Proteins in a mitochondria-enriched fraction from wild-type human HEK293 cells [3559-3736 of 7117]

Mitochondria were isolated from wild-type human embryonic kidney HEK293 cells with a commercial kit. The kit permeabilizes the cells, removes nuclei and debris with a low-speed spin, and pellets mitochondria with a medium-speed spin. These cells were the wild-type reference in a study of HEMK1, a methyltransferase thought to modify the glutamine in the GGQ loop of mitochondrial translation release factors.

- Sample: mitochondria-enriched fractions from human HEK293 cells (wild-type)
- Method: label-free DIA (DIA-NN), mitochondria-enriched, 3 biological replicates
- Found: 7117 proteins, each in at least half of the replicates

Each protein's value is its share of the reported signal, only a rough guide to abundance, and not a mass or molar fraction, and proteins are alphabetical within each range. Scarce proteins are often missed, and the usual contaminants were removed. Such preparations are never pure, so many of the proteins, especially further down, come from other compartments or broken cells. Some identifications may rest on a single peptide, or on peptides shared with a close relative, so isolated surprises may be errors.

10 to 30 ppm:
{"gene": "ABTB3", "name": "Ankyrin repeat- and BTB/POZ domain-containing protein 3", "annotated_in": "membrane"}
{"gene": "ADCK1", "name": "AarF domain-containing protein kinase 1", "annotated_in": "mitochondrion"}
{"gene": "ADNP", "name": "Activity-dependent neuroprotector homeobox protein", "annotated_in": "nucleus and chromosome"}
{"gene": "AKAP9", "name": "A-kinase anchor protein 9", "annotated_in": "Golgi and cytoplasm"}
{"gene": "ARHGEF12", "name": "Rho guanine nucleotide exchange factor 12", "annotated_in": "cytoplasm and membrane"}
{"gene": "ARID1A", "name": "AT-rich interactive domain-containing protein 1A", "annotated_in": "nucleus"}
{"gene": "ATP13A2", "name": "Polyamine-transporting ATPase 13A2", "annotated_in": "lysosome and late endosome membrane"}
{"gene": "ATP6V1F", "name": "V-type proton ATPase subunit F", "annotated_in": "cytoplasmic vesicle and secretory vesicle"}
{"gene": "B4GALT4", "name": "Beta-1,4-galactosyltransferase 4", "annotated_in": "Golgi and secreted"}
{"gene": "BCAR1", "name": "Breast cancer anti-estrogen resistance protein 1", "annotated_in": "cell junction and focal adhesion"}
{"gene": "BICD2", "name": "Protein bicaudal D homolog 2", "annotated_in": "Golgi and cytoplasm"}
{"gene": "BRD7", "name": "Bromodomain-containing protein 7", "annotated_in": "nucleus and chromosome"}
{"gene": "BSCL2", "name": "Seipin", "annotated_in": "endoplasmic reticulum and lipid droplet"}
{"gene": "BTF3", "name": "Transcription factor BTF3", "annotated_in": "cytoplasm and nucleus"}
{"gene": "C2orf49", "name": "Ashwin", "annotated_in": "nucleus"}
{"gene": "CARM1", "name": "Histone-arginine methyltransferase CARM1", "annotated_in": "nucleus and cytoplasm"}
{"gene": "CBX3", "name": "Chromobox protein homolog 3", "annotated_in": "nucleus"}
{"gene": "CCDC8", "name": "Coiled-coil domain-containing protein 8", "annotated_in": "cytoplasm and cytoskeleton"}
{"gene": "CD2BP2", "name": "CD2 antigen cytoplasmic tail-binding protein 2", "annotated_in": "cytoplasm and nucleus"}
{"gene": "CDK5RAP2", "name": "CDK5 regulatory subunit-associated protein 2", "annotated_in": "cytoplasm and cytoskeleton"}
{"gene": "CERCAM", "name": "Inactive glycosyltransferase 25 family member 3", "annotated_in": "endoplasmic reticulum"}
{"gene": "CERS2", "name": "Ceramide synthase 2", "annotated_in": "endoplasmic reticulum"}
{"gene": "CHD1", "name": "Chromodomain-helicase-DNA-binding protein 1", "annotated_in": "nucleus and cytoplasm"}
{"gene": "CIP2A", "name": "Protein CIP2A", "annotated_in": "cytoplasm and chromosome"}
{"gene": "CLCN5", "name": "H(+)/Cl(-) exchange transporter 5", "annotated_in": "Golgi and endosome membrane"}
{"gene": "CLPP", "name": "ATP-dependent Clp protease proteolytic subunit, mitochondrial", "annotated_in": "mitochondrion"}
{"gene": "CNNM2", "name": "Metal transporter CNNM2", "annotated_in": "cell membrane"}
{"gene": "COASY", "name": "Bifunctional coenzyme A synthase", "annotated_in": "cytoplasm and mitochondrion"}
{"gene": "COG1", "name": "Conserved oligomeric Golgi complex subunit 1", "annotated_in": "Golgi"}
{"gene": "COPS3", "name": "COP9 signalosome complex subunit 3", "annotated_in": "cytoplasm and nucleus"}
{"gene": "CYP20A1", "name": "Cytochrome P450 20A1", "annotated_in": "membrane"}
{"gene": "DAPK3", "name": "Death-associated protein kinase 3", "annotated_in": "nucleus and pml body"}
{"gene": "DCTN4", "name": "Dynactin subunit 4", "annotated_in": "cytoplasm and cytoskeleton"}
{"gene": "DDX39A", "name": "ATP-dependent RNA helicase DDX39A", "annotated_in": "nucleus and cytoplasm"}
{"gene": "DENND10", "name": "DENN domain-containing protein 10", "annotated_in": "late endosome"}
{"gene": "DROSHA", "name": "Ribonuclease 3", "annotated_in": "nucleus and nucleolus"}
{"gene": "DYNC2I2", "name": "Cytoplasmic dynein 2 intermediate chain 2", "annotated_in": "cytoplasm and cytoskeleton"}
{"gene": "ELP3", "name": "Elongator complex protein 3", "annotated_in": "cytoplasm and nucleus"}
{"gene": "ENTPD4", "name": "Ectonucleoside triphosphate diphosphohydrolase 4", "annotated_in": "cytoplasmic vesicle and autophagosome membrane"}
{"gene": "ESRRA", "name": "Steroid hormone receptor ERR1", "annotated_in": "nucleus and cytoplasm"}
{"gene": "EXOC8", "name": "Exocyst complex component 8", "annotated_in": "cytoplasm and perinuclear region"}
{"gene": "FAM136A", "name": "Protein FAM136A", "annotated_in": ""}
{"gene": "FAM169A", "name": "Soluble lamin-associated protein of 75 kDa", "annotated_in": "nucleus"}
{"gene": "FAM241A", "name": "Uncharacterized protein FAM241A", "annotated_in": "membrane"}
{"gene": "FAM98B", "name": "Protein FAM98B", "annotated_in": "nucleus and cytoplasm"}
{"gene": "FAN1", "name": "Fanconi-associated nuclease 1", "annotated_in": "nucleus"}
{"gene": "FHL2", "name": "Four and a half LIM domains protein 2", "annotated_in": "cytoplasm and nucleus"}
{"gene": "FKTN", "name": "Ribitol-5-phosphate transferase FKTN", "annotated_in": "Golgi and cytoplasm"}
{"gene": "FLAD1", "name": "FAD synthase", "annotated_in": "mitochondrion and cytoplasm"}
{"gene": "FLYWCH1", "name": "FLYWCH-type zinc finger-containing protein 1", "annotated_in": "nucleus and chromosome"}
{"gene": "FN3K", "name": "Fructosamine-3-kinase", "annotated_in": ""}
{"gene": "FNBP4", "name": "Formin-binding protein 4", "annotated_in": ""}
{"gene": "GATA1", "name": "Erythroid transcription factor", "annotated_in": "nucleus"}
{"gene": "GATC", "name": "Glutamyl-tRNA(Gln) amidotransferase subunit C, mitochondrial", "annotated_in": "mitochondrion"}
{"gene": "GEMIN5", "name": "Gem-associated protein 5", "annotated_in": "nucleus and nucleoplasm"}
{"gene": "GIGYF2", "name": "GRB10-interacting GYF protein 2", "annotated_in": ""}
{"gene": "GIT1", "name": "ARF GTPase-activating protein GIT1", "annotated_in": "cytoplasm and synapse"}
{"gene": "GLOD4", "name": "Glyoxalase domain-containing protein 4", "annotated_in": "mitochondrion"}
{"gene": "GMPPB", "name": "Mannose-1-phosphate guanylyltransferase catalytic subunit beta", "annotated_in": "cytoplasm"}
{"gene": "GYS1", "name": "Glycogen [starch] synthase, muscle", "annotated_in": ""}
{"gene": "HBS1L", "name": "HBS1-like protein", "annotated_in": "cytoplasm"}
{"gene": "HDAC2", "name": "Histone deacetylase 2", "annotated_in": "nucleus and cytoplasm"}
{"gene": "HDGFL2", "name": "Hepatoma-derived growth factor-related protein 2", "annotated_in": "nucleus and cytoplasm"}
{"gene": "HNRNPLL", "name": "Heterogeneous nuclear ribonucleoprotein L-like", "annotated_in": ""}
{"gene": "ICMT", "name": "Protein-S-isoprenylcysteine O-methyltransferase", "annotated_in": "endoplasmic reticulum"}
{"gene": "IL18R1", "name": "Interleukin-18 receptor 1", "annotated_in": "membrane"}
{"gene": "KIAA1549", "name": "UPF0606 protein KIAA1549", "annotated_in": "membrane and cell projection"}
{"gene": "KIF7", "name": "Kinesin-like protein KIF7", "annotated_in": "cell projection and cilium"}
{"gene": "LIG1", "name": "DNA ligase 1", "annotated_in": "nucleus"}
{"gene": "LRCH1", "name": "Leucine-rich repeat and calponin homology domain-containing protein 1", "annotated_in": "cytoplasm"}
{"gene": "LRCH4", "name": "Leucine-rich repeat and calponin homology domain-containing protein 4", "annotated_in": "cell membrane"}
{"gene": "LRFN1", "name": "Leucine-rich repeat and fibronectin type III domain-containing protein 1", "annotated_in": "membrane and synapse"}
{"gene": "LRP11", "name": "Low-density lipoprotein receptor-related protein 11", "annotated_in": "membrane"}
{"gene": "LTBP3", "name": "Latent-transforming growth factor beta-binding protein 3", "annotated_in": "secreted and extracellular space"}
{"gene": "LYPLAL1", "name": "Lysophospholipase-like protein 1", "annotated_in": "cytoplasm and cytosol"}
{"gene": "MAK", "name": "Serine/threonine-protein kinase MAK", "annotated_in": "nucleus and cytoplasm"}
{"gene": "MCTP2", "name": "Multiple C2 and transmembrane domain-containing protein 2", "annotated_in": "membrane"}
{"gene": "MED14", "name": "Mediator of RNA polymerase II transcription subunit 14", "annotated_in": "nucleus"}
{"gene": "MED16", "name": "Mediator of RNA polymerase II transcription subunit 16", "annotated_in": "nucleus"}
{"gene": "MED20", "name": "Mediator of RNA polymerase II transcription subunit 20", "annotated_in": "nucleus"}
{"gene": "MED23", "name": "Mediator of RNA polymerase II transcription subunit 23", "annotated_in": "nucleus"}
{"gene": "MEN1", "name": "Menin", "annotated_in": "nucleus"}
{"gene": "MGAT5", "name": "Alpha-1,6-mannosylglycoprotein 6-beta-N-acetylglucosaminyltransferase A", "annotated_in": "Golgi and secreted"}
{"gene": "MIGA2", "name": "Mitoguardin 2", "annotated_in": "mitochondrion"}
{"gene": "MPP1", "name": "55 kDa erythrocyte membrane protein", "annotated_in": "cell membrane and cell projection"}
{"gene": "MRI1", "name": "Methylthioribose-1-phosphate isomerase", "annotated_in": "nucleus and cytoplasm"}
{"gene": "MRPL51", "name": "Large ribosomal subunit protein mL51", "annotated_in": "mitochondrion"}
{"gene": "MRRF", "name": "Ribosome-recycling factor, mitochondrial", "annotated_in": "mitochondrion"}
{"gene": "MSRB3", "name": "Methionine-R-sulfoxide reductase B3", "annotated_in": "endoplasmic reticulum and mitochondrion"}
{"gene": "NAA50", "name": "N-alpha-acetyltransferase 50", "annotated_in": "cytoplasm and nucleus"}
{"gene": "NCOR2", "name": "Nuclear receptor corepressor 2", "annotated_in": "nucleus"}
{"gene": "NELFA", "name": "Negative elongation factor A", "annotated_in": "nucleus"}
{"gene": "NFIC", "name": "Nuclear factor 1 C-type", "annotated_in": "nucleus"}
{"gene": "NIT1", "name": "Deaminated glutathione amidase", "annotated_in": "mitochondrion and cytoplasm"}
{"gene": "NOSIP", "name": "Nitric oxide synthase-interacting protein", "annotated_in": "cytoplasm and nucleus"}
{"gene": "NPTX1", "name": "Neuronal pentraxin-1", "annotated_in": "secreted and cytoplasmic vesicle"}
{"gene": "OS9", "name": "Protein OS-9", "annotated_in": "endoplasmic reticulum"}
{"gene": "P2RX4", "name": "P2X purinoceptor 4", "annotated_in": "cell membrane and lysosome"}
{"gene": "PAFAH1B1", "name": "Platelet-activating factor acetylhydrolase IB subunit beta", "annotated_in": "cytoplasm and cytoskeleton"}
{"gene": "PAK4", "name": "Serine/threonine-protein kinase PAK 4", "annotated_in": "cytoplasm"}
{"gene": "PCNP", "name": "PEST proteolytic signal-containing nuclear protein", "annotated_in": "nucleus"}
{"gene": "PDXP", "name": "Chronophin", "annotated_in": "cytoplasm and cytosol"}
{"gene": "PGM2", "name": "Phosphopentomutase", "annotated_in": "cytoplasm and cytosol"}
{"gene": "PHF23", "name": "PHD finger protein 23", "annotated_in": "nucleus and cytoplasm"}
{"gene": "PHRF1", "name": "PHD and RING finger domain-containing protein 1", "annotated_in": ""}
{"gene": "PLXNB1", "name": "Plexin-B1", "annotated_in": "cell membrane and secreted"}
{"gene": "POLA1", "name": "DNA polymerase alpha catalytic subunit", "annotated_in": "nucleus and cytoplasm"}
{"gene": "POLR2C", "name": "DNA-directed RNA polymerase II subunit RPB3", "annotated_in": "nucleus"}
{"gene": "POP1", "name": "Ribonucleases P/MRP protein subunit POP1", "annotated_in": "nucleus and nucleolus"}
{"gene": "PPCS", "name": "Phosphopantothenate--cysteine ligase", "annotated_in": ""}
{"gene": "PPP1R18", "name": "Phostensin", "annotated_in": "cytoplasm and cytoskeleton"}
{"gene": "PRRC2C", "name": "Protein PRRC2C", "annotated_in": "cytoplasm and stress granule"}
{"gene": "PSMC5", "name": "26S proteasome regulatory subunit 8", "annotated_in": "cytoplasm and nucleus"}
{"gene": "PSMD12", "name": "26S proteasome non-ATPase regulatory subunit 12", "annotated_in": ""}
{"gene": "QTRT2", "name": "Queuine tRNA-ribosyltransferase accessory subunit 2", "annotated_in": "cytoplasm and mitochondrion"}
{"gene": "RABGEF1", "name": "Rab5 GDP/GTP exchange factor", "annotated_in": "cytoplasm and early endosome"}
{"gene": "RABIF", "name": "Guanine nucleotide exchange factor MSS4", "annotated_in": ""}
{"gene": "RAPSN", "name": "43 kDa receptor-associated protein of the synapse", "annotated_in": "cell membrane and postsynaptic cell membrane"}
{"gene": "RBBP7", "name": "Histone-binding protein RBBP7", "annotated_in": "nucleus"}
{"gene": "RBBP9", "name": "Serine hydrolase RBBP9", "annotated_in": ""}
{"gene": "RCE1", "name": "CAAX prenyl protease 2", "annotated_in": "endoplasmic reticulum"}
{"gene": "ROCK2", "name": "Rho-associated protein kinase 2", "annotated_in": "cytoplasm and cell membrane"}
{"gene": "RPF1", "name": "Ribosome production factor 1", "annotated_in": "nucleus and nucleolus"}
{"gene": "RPS6KB1", "name": "Ribosomal protein S6 kinase beta-1", "annotated_in": "synapse and synaptosome"}
{"gene": "RRP8", "name": "Ribosomal RNA-processing protein 8", "annotated_in": "nucleus and nucleolus"}
{"gene": "RUFY1", "name": "RUN and FYVE domain-containing protein 1", "annotated_in": "early endosome membrane"}
{"gene": "S1PR3", "name": "Sphingosine 1-phosphate receptor 3", "annotated_in": "cell membrane"}
{"gene": "SACS", "name": "Sacsin", "annotated_in": "cytoplasm"}
{"gene": "SAMHD1", "name": "Deoxynucleoside triphosphate triphosphohydrolase SAMHD1", "annotated_in": "nucleus and chromosome"}
{"gene": "SAYSD1", "name": "SAYSvFN domain-containing protein 1", "annotated_in": "endoplasmic reticulum and cytoplasmic vesicle membrane"}
{"gene": "SDC2", "name": "Syndecan-2", "annotated_in": "membrane"}
{"gene": "SDR39U1", "name": "Epimerase family protein SDR39U1", "annotated_in": ""}
{"gene": "SENP1", "name": "Sentrin-specific protease 1", "annotated_in": "nucleus and cytoplasm"}
{"gene": "SERPINB6", "name": "Serpin B6", "annotated_in": "cytoplasm"}
{"gene": "SH3BP4", "name": "SH3 domain-binding protein 4", "annotated_in": "membrane and clathrin-coated pit"}
{"gene": "SKIC3", "name": "Superkiller complex protein 3", "annotated_in": "cytoplasm and nucleus"}
{"gene": "SLC16A7", "name": "Monocarboxylate transporter 2", "annotated_in": "cell membrane and basolateral cell membrane"}
{"gene": "SLC25A16", "name": "Solute carrier family 25 member 16", "annotated_in": "mitochondrion"}
{"gene": "SMARCD1", "name": "SWI/SNF-related matrix-associated actin-dependent regulator of chromatin subfamily D member 1", "annotated_in": "nucleus"}
{"gene": "SMN1", "name": "Survival motor neuron protein", "annotated_in": "nucleus and gem"}
{"gene": "SNIP1", "name": "Smad nuclear-interacting protein 1", "annotated_in": "nucleus"}
{"gene": "SNX13", "name": "Sorting nexin-13", "annotated_in": "early endosome membrane"}
{"gene": "SNX30", "name": "Sorting nexin-30", "annotated_in": "early endosome membrane"}
{"gene": "SNX9", "name": "Sorting nexin-9", "annotated_in": "cytoplasmic vesicle membrane and cell membrane"}
{"gene": "SPNS1", "name": "Protein spinster homolog 1", "annotated_in": "lysosome and mitochondrion"}
{"gene": "STAG1", "name": "Cohesin subunit SA-1", "annotated_in": "nucleus and chromosome"}
{"gene": "STEAP2", "name": "Metalloreductase STEAP2", "annotated_in": "endosome membrane and cell membrane"}
{"gene": "STRIP1", "name": "Striatin-interacting protein 1", "annotated_in": "cytoplasm"}
{"gene": "STRN3", "name": "Striatin-3", "annotated_in": "cytoplasm and membrane"}
{"gene": "SYNDIG1", "name": "Synapse differentiation-inducing gene protein 1", "annotated_in": "cell membrane and early endosome membrane"}
{"gene": "SYNE3", "name": "Nesprin-3", "annotated_in": "nucleus and rough endoplasmic reticulum"}
{"gene": "TCF20", "name": "Transcription factor 20", "annotated_in": "nucleus"}
{"gene": "THOP1", "name": "Thimet oligopeptidase", "annotated_in": "cytoplasm"}
{"gene": "TMEM168", "name": "Transmembrane protein 168", "annotated_in": "nucleus"}
{"gene": "TMEM179B", "name": "Transmembrane protein 179B", "annotated_in": "membrane"}
{"gene": "TMEM38B", "name": "Trimeric intracellular cation channel type B", "annotated_in": "endoplasmic reticulum"}
{"gene": "TOLLIP", "name": "Toll-interacting protein", "annotated_in": "cytoplasm and endosome"}
{"gene": "TPRN", "name": "Taperin", "annotated_in": "cell projection and stereocilium"}
{"gene": "TRMT1L", "name": "tRNA (guanine(27)-N(2))-dimethyltransferase", "annotated_in": "nucleus and nucleolus"}
{"gene": "TRMT61A", "name": "tRNA (adenine(58)-N(1))-methyltransferase catalytic subunit TRMT61A", "annotated_in": "nucleus"}
{"gene": "TTC9C", "name": "Tetratricopeptide repeat protein 9C", "annotated_in": ""}
{"gene": "TWF2", "name": "Twinfilin-2", "annotated_in": "cytoplasm and cytoskeleton"}
{"gene": "TXLNA", "name": "Alpha-taxilin", "annotated_in": ""}
{"gene": "TXNDC16", "name": "Thioredoxin domain-containing protein 16", "annotated_in": "secreted and endoplasmic reticulum"}
{"gene": "TXNDC17", "name": "Thioredoxin domain-containing protein 17", "annotated_in": "cytoplasm"}
{"gene": "UBE2E1", "name": "Ubiquitin-conjugating enzyme E2 E1", "annotated_in": "nucleus"}
{"gene": "UBE2Q1", "name": "Ubiquitin-conjugating enzyme E2 Q1", "annotated_in": "nucleus and cell projection"}
{"gene": "UNC50", "name": "Protein unc-50 homolog", "annotated_in": "nucleus and Golgi"}
{"gene": "UQCRH", "name": "Cytochrome b-c1 complex subunit 6, mitochondrial", "annotated_in": "mitochondrion"}
{"gene": "VAC14", "name": "Protein VAC14 homolog", "annotated_in": "endosome membrane and microsome membrane"}
{"gene": "WDR74", "name": "WD repeat-containing protein 74", "annotated_in": "nucleus and nucleolus"}
{"gene": "YAP1", "name": "Transcriptional coactivator YAP1", "annotated_in": "cytoplasm and nucleus"}
{"gene": "YRDC", "name": "Threonylcarbamoyl-AMP synthase", "annotated_in": "cytoplasm and mitochondrion"}
{"gene": "YY1", "name": "Transcriptional repressor protein YY1", "annotated_in": "nucleus"}
{"gene": "ZFYVE16", "name": "Zinc finger FYVE domain-containing protein 16", "annotated_in": "cytoplasm and early endosome membrane"}
{"gene": "ZNF24", "name": "Zinc finger protein 24", "annotated_in": "nucleus"}
{"gene": "ZNF687", "name": "Zinc finger protein 687", "annotated_in": "cytoplasm and nucleus"}
{"gene": "ZYX", "name": "Zyxin", "annotated_in": "cytoplasm and cytoskeleton"}